# Cavia porcellus CCT8 Uncharacterized protein

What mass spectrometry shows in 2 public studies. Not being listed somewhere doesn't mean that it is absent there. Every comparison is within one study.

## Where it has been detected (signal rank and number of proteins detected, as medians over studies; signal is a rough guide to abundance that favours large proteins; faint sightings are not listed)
- retina  #68 of 6600 (1 study)
- choroid  #100 of 6700 (1 study)
- sclera  #110 of 6100 (1 study)
- cochlea  #360 of 1300 (1 study)